## At4g27680 (26S proteasome regulatory particle chain RPT6-like protein) in Arabidopsis thaliana

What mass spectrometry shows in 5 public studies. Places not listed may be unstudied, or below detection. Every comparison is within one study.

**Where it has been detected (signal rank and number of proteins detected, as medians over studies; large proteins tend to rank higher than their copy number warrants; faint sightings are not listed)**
- shoot — #2000 of 6100 (2 studies, 1200 to 2800)
- seed — #4100 of 7800 (1 study)
- whole plant — #5300 of 10000 (1 study)

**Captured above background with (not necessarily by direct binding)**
- Tic22-TurboID vs no TurboID, Col-0, high light — streptavidin pull-downs of biotinylated proteins from leaves of Arabidopsis thaliana plants — quantified only in Tic22-TID Col-0 HL (n=3)